## Plasma lipids of A375 melanoma xenograft mice on a medium-chain-supplemented ketogenic diet versus control diet

Immunocompromised mice carrying A375 human melanoma xenografts were fed, once tumours were established, either a control diet or a ketogenic diet very high in fat (fat to carbohydrate plus protein of 8:1). The ketogenic diet was made of long-chain triglycerides supplemented with octanoic (C8) and decanoic (C10) medium-chain triglycerides. Ketogenic diets starve the body of carbohydrate and push the liver to make ketone bodies from fat. Plasma lipids were measured with a targeted kit that reports triglycerides by one named fatty acid plus the summed remaining two chains.

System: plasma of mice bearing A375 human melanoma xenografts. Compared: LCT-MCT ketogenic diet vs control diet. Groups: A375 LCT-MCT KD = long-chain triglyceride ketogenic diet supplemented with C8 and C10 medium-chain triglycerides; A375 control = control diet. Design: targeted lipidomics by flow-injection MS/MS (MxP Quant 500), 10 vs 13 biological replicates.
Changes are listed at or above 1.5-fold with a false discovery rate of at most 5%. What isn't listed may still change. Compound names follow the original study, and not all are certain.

Of 364 compounds compared, 169 were higher and 21 lower in “A375 LCT-MCT KD” than in “A375 control”.

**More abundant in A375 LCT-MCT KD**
TG 18:1_26:0: 96×, 10/10 agree, q=4e-08; TG 16:0_28:1: 80×, 10/10 agree, q=4e-08; TG 18:1_28:1: 59×, 10/10 agree, q=4e-08; TG 18:2_28:0: 23×, 10/10 agree, q=5e-08; TG 16:1_28:0: 16×, 10/10 agree, q=2e-06; TG 18:0_30:1: 9.5×, 10/10 agree, q=3e-07; TG 18:0_32:0: 9×, 10/10 agree, q=2e-07; TG 18:0_30:0: 7.5×, 10/10 agree, q=8e-07; TG 18:2_36:0: 6.2×, 10/10 agree, q=2e-08; TG 18:0_32:1: 5.9×, 10/10 agree, q=3e-06; TG 18:0_32:2: 5.9×, 10/10 agree, q=2e-06; TG 18:1_36:0: 5.7×, 10/10 agree, q=6e-07.
TG 18:0_36:3: 5.4×, 10/10 agree, q=3e-08; TG 18:0_36:2: 5.3×, 10/10 agree, q=6e-08; TG 16:0_32:0: 5.1×, 10/10 agree, q=8e-07; TG 14:0_34:0: 5×, 10/10 agree, q=2e-06; TG 18:0_34:2: 4.9×, 10/10 agree, q=1e-07; TG 18:0_36:4: 4.6×, 10/10 agree, q=5e-08; TG 18:3_36:1: 4.2×, 10/10 agree, q=3e-07; TG 14:0_36:1: 4×, 10/10 agree, q=1e-05; TG 18:0_34:3: 3.9×, 10/10 agree, q=1e-06; TG 17:1_36:4: 3.9×, 10/10 agree, q=4e-07; TG 17:1_38:6: 3.8×, 10/10 agree, q=1e-07; TG 16:0_34:0: 3.8×, 10/10 agree, q=2e-06.
SM 18:1;O2/18:0: 3.7×, 10/10 agree, q=3e-11; TG 18:2_36:1: 3.7×, 10/10 agree, q=3e-07; TG 18:2_36:4: 3.6×, 10/10 agree, q=1e-06; TG 18:2_30:0: 3.6×, 10/10 agree, q=5e-05; TG 20:4_36:4: 3.6×, 10/10 agree, q=1e-06; TG 18:3_30:0: 3.6×, 9/10 agree, q=0.0001; TG 18:3_34:0: 3.5×, 10/10 agree, q=9e-06; TG 17:1_36:5: 3.4×, 10/10 agree, q=2e-07; TG 18:3_32:0: 3.3×, 10/10 agree, q=4e-05; TG 20:0_32:4: 3.2×, 10/10 agree, q=4e-06; TG 18:2_34:0: 3.2×, 10/10 agree, q=4e-06; TG 20:5_36:3: 3.2×, 10/10 agree, q=8e-06.
TG 16:0_36:6: 3.2×, 10/10 agree, q=0.0006; TG 16:0_30:2: 3.2×, 10/10 agree, q=0.0001; TG 18:1_30:0: 3.2×, 9/10 agree, q=0.0003; TG 22:6_32:0: 3.1×, 10/10 agree, q=3e-05; TG 18:2_30:1: 3.1×, 9/10 agree, q=0.0002; TG 14:0_35:1: 3×, 10/10 agree, q=2e-05; TG 18:2_38:6: 3×, 10/10 agree, q=2e-05; TG 18:0_38:6: 3×, 10/10 agree, q=4e-08; TG 18:1_30:2: 2.9×, 8/10 agree, q=0.0003; TG 18:2_33:0: 2.9×, 10/10 agree, q=9e-06; SM 18:1;O2/16:1;O: 2.9×, 10/10 agree, q=3e-11; TG 17:0_32:1: 2.9×, 9/10 agree, q=0.0001.
TG 18:2_36:3: 2.9×, 10/10 agree, q=2e-05; TG 17:1_38:5: 2.9×, 10/10 agree, q=1e-06; TG 18:3_36:3: 2.8×, 10/10 agree, q=1e-05; TG 20:5_34:0: 2.8×, 10/10 agree, q=2e-05; TG 14:0_36:4: 2.8×, 10/10 agree, q=4e-05; TG 20:4_36:5: 2.7×, 10/10 agree, q=6e-07; TG 16:0_36:4: 2.7×, 10/10 agree, q=1e-05; TG 18:2_32:0: 2.7×, 10/10 agree, q=0.0001; TG 20:4_30:0: 2.7×, 10/10 agree, q=0.0001; TG 18:0_36:5: 2.6×, 10/10 agree, q=9e-08; Cer 18:1;O2/18:0: 2.6×, 10/10 agree, q=2e-06; TG 18:1_31:0: 2.6×, 9/10 agree, q=0.0003.
TG 18:1_30:1: 2.5×, 8/10 agree, q=0.002; TG 18:2_34:4: 2.5×, 10/10 agree, q=9e-05; TG 20:4_36:3: 2.5×, 10/10 agree, q=7e-05; TG 14:0_32:2: 2.5×, 9/10 agree, q=0.0003; TG 16:0_40:8: 2.5×, 10/10 agree, q=1e-05; TG 20:4_34:0: 2.5×, 10/10 agree, q=2e-06; TG 14:0_34:1: 2.4×, 8/10 agree, q=0.001; TG 20:4_32:0: 2.4×, 10/10 agree, q=6e-05; TG 16:0_38:6: 2.4×, 10/10 agree, q=5e-05; TG 18:1_33:0: 2.4×, 9/10 agree, q=0.0004; SM 18:1;O2/14:1;O: 2.4×, 10/10 agree, q=3e-09; TG 18:3_34:2: 2.4×, 10/10 agree, q=4e-05.
TG 18:2_38:5: 2.4×, 10/10 agree, q=6e-05; TG 20:1_32:0: 2.3×, 9/10 agree, q=0.0002; TG 18:2_35:1: 2.3×, 10/10 agree, q=5e-05; PC 24:0: 2.3×, 10/10 agree, q=3e-07; TG 18:2_33:2: 2.3×, 9/10 agree, q=0.0008; TG 18:2_36:5: 2.3×, 10/10 agree, q=2e-05; SM 18:1;O2/18:1: 2.3×, 10/10 agree, q=2e-08; TG 17:0_36:4: 2.3×, 10/10 agree, q=2e-06; TG 20:1_26:1: 2.2×, 10/10 agree, q=7e-05; TG 18:1_36:4: 2.2×, 10/10 agree, q=0.0001; TG 18:2_34:2: 2.2×, 10/10 agree, q=0.0002; TG 17:0_36:3: 2.2×, 10/10 agree, q=2e-05.
TG 16:0_33:1: 2.2×, 8/10 agree, q=0.001; TG 18:1_36:1: 2.2×, 10/10 agree, q=0.0002; PC O-32:2: 2.2×, 10/10 agree, q=5e-09; TG 16:0_36:5: 2.2×, 10/10 agree, q=2e-05; TG 14:0_36:3: 2.2×, 8/10 agree, q=0.001; TG 18:3_36:2: 2.1×, 10/10 agree, q=0.0003; TG 16:0_38:7: 2.1×, 10/10 agree, q=0.0006; TG 18:1_36:6: 2.1×, 10/10 agree, q=0.001; TG 20:5_34:1: 2.1×, 10/10 agree, q=0.0005; TG 18:2_34:3: 2×, 10/10 agree, q=0.001; TG 17:1_34:3: 2×, 10/10 agree, q=0.0006; TG 18:2_35:3: 2×, 10/10 agree, q=0.001.
Hex2Cer 18:1;O2/18:0: 2×, 9/10 agree, q=0.002; TG 16:0_35:1: 2×, 8/10 agree, q=0.002; TG 20:5_34:2: 2×, 10/10 agree, q=0.0003; TG 22:4_32:0: 2×, 10/10 agree, q=0.0001; TG 18:1_32:0: 2×, 8/10 agree, q=0.005; TG 17:0_34:2: 1.9×, 10/10 agree, q=1e-05; TG 18:1_32:3: 1.9×, 8/10 agree, q=0.009; PC O-36:5: 1.9×, 10/10 agree, q=3e-06; TG 16:0_40:7: 1.9×, 10/10 agree, q=0.0006; CE 18:2: 1.9×, 10/10 agree, q=1e-07; TG 18:1_36:5: 1.9×, 10/10 agree, q=2e-05; TG 20:0_34:1: 1.9×, 8/10 agree, q=0.004.
TG 16:0_38:1: 1.9×, 9/10 agree, q=0.002; TG 18:2_38:4: 1.9×, 10/10 agree, q=0.0001; TG 17:2_34:3: 1.9×, 7/10 agree, q=0.01; PC 34:2: 1.9×, 10/10 agree, q=1e-06; TG 18:2_36:2: 1.9×, 10/10 agree, q=0.001; TG 22:6_34:2: 1.9×, 10/10 agree, q=0.0002; TG 18:3_34:1: 1.9×, 10/10 agree, q=0.0004; TG 16:0_32:3: 1.9×, 8/10 agree, q=0.01; TG 20:1_34:0: 1.9×, 9/10 agree, q=0.004; TG 18:3_34:3: 1.8×, 10/10 agree, q=0.002; TG 18:2_33:1: 1.8×, 8/10 agree, q=0.003; SM 18:1;O2/26:0: 1.8×, 10/10 agree, q=9e-07.
TG 14:0_34:2: 1.8×, 8/10 agree, q=0.02; TG 18:0_38:7: 1.8×, 10/10 agree, q=6e-07; PC O-34:3: 1.8×, 10/10 agree, q=1e-06; TG 22:6_34:1: 1.8×, 10/10 agree, q=0.0007; TG 16:0_32:1: 1.8×, 8/10 agree, q=0.02; TG 18:3_32:1: 1.8×, 7/10 agree, q=0.01; TG 20:3_36:5: 1.8×, 10/10 agree, q=1e-05; TG 18:2_32:2: 1.8×, 8/10 agree, q=0.01; TG 20:1_30:1: 1.8×, 9/10 agree, q=0.005; TG 18:2_35:2: 1.8×, 8/10 agree, q=0.003; SM 18:1;O2/16:0: 1.8×, 10/10 agree, q=3e-07; TG 14:0_35:2: 1.8×, 9/10 agree, q=0.006.
TG 20:5_36:2: 1.8×, 10/10 agree, q=0.0003; TG 18:3_36:4: 1.7×, 10/10 agree, q=7e-05; TG 20:2_32:0: 1.7×, 7/10 agree, q=0.006; TG 22:6_34:3: 1.7×, 10/10 agree, q=0.006; PC O-30:2: 1.7×, 10/10 agree, q=2e-08; Hex3Cer 18:1;O2/18:0: 1.7×, 10/10 agree, q=3e-05; TG 14:0_38:5: 1.7×, 10/10 agree, q=0.0001; TG 16:1_32:0: 1.7×, 8/10 agree, q=0.03; TG 20:4_34:2: 1.7×, 10/10 agree, q=0.001; HexCer 18:1;O2/18:1: 1.7×, 10/10 agree, q=9e-06; SM 18:1;O2/26:1: 1.7×, 10/10 agree, q=2e-05; LPC 28:1: 1.7×, 10/10 agree, q=5e-06.
LPC 26:1: 1.7×, 10/10 agree, q=5e-07; TG 17:2_36:3: 1.7×, 8/10 agree, q=0.01; PC 40:6: 1.7×, 10/10 agree, q=5e-06; PC O-34:2: 1.7×, 10/10 agree, q=6e-05; TG 16:0_40:6: 1.7×, 10/10 agree, q=0.0007; TG 18:3_38:5: 1.7×, 10/10 agree, q=0.0002; TG 22:5_32:0: 1.7×, 8/10 agree, q=0.006; SM 18:1;O2/24:1;O: 1.6×, 10/10 agree, q=5e-07; TG 18:1_38:6: 1.6×, 10/10 agree, q=0.0003; TG 16:0_33:2: 1.6×, 8/10 agree, q=0.03; PC 28:1: 1.6×, 10/10 agree, q=2e-05; TG 18:2_34:1: 1.6×, 8/10 agree, q=0.004.
SM 18:1;O2/22:1;O: 1.6×, 10/10 agree, q=1e-06; TG 18:1_38:7: 1.6×, 10/10 agree, q=0.0001; Cer 18:0;O2/22:0: 1.6×, 9/10 agree, q=0.0006; TG 17:0_34:3: 1.6×, 7/10 agree, q=0.03; LPC 26:0: 1.6×, 10/10 agree, q=0.0003; SM 18:1;O2/16:1: 1.6×, 10/10 agree, q=3e-05; TG 16:0_34:1: 1.6×, 7/10 agree, q=0.04; TG 16:0_38:5: 1.5×, 10/10 agree, q=0.003; PC 38:0: 1.5×, 10/10 agree, q=0.0001; TG 18:1_36:3: 1.5×, 8/10 agree, q=0.02; LPC 18:2: 1.5×, 10/10 agree, q=0.0004; DG 18:1_18:2: 1.5×, 10/10 agree, q=0.001.
PC 36:2: 1.5×, 10/10 agree, q=1e-05.

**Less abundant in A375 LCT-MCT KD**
LPC 16:1: 2.7×, 10/10 agree, q=4e-08; CE 16:1: 2.7×, 10/10 agree, q=8e-09; HexCer 18:1;O2/24:1: 2.1×, 10/10 agree, q=3e-05; TG 20:3_34:3: 2×, 10/10 agree, q=0.0007; PC 32:1: 2×, 10/10 agree, q=2e-05; TG 20:3_32:1: 2×, 10/10 agree, q=9e-05; TG 16:1_34:2: 1.9×, 10/10 agree, q=0.001; TG 16:1_38:3: 1.9×, 10/10 agree, q=0.001; TG 16:1_38:4: 1.9×, 10/10 agree, q=0.0003; TG 16:1_36:2: 1.9×, 10/10 agree, q=9e-05; TG 20:3_34:1: 1.9×, 10/10 agree, q=0.0002; TG 20:3_32:2: 1.8×, 10/10 agree, q=0.0006; TG 16:1_34:1: 1.7×, 10/10 agree, q=0.0006; HexCer 18:1;O2/16:0: 1.7×, 10/10 agree, q=0.0002; TG 20:2_34:1: 1.7×, 10/10 agree, q=0.004; TG 16:1_34:3: 1.6×, 9/10 agree, q=0.006; Cer 18:1;O2/24:1: 1.6×, 10/10 agree, q=0.0001; TG 20:3_34:2: 1.6×, 9/10 agree, q=0.005; DG 18:1_18:1: 1.5×, 10/10 agree, q=0.002; TG 20:2_34:2: 1.5×, 8/10 agree, q=0.02; PC O-42:0: 1.5×, 10/10 agree, q=0.0001.

The largest rises are in triglycerides whose other two chains sum to only 26–28 carbons, as expected when C8 and C10 fatty acids from the supplemented fat are built into triglycerides. Several sphingomyelins also rise. Several species carrying palmitoleate (16:1), a product of de novo fat synthesis, fall, including LPC 16:1, CE 16:1 and TG 16:1_34:2, although TG 16:1_28:0 rises.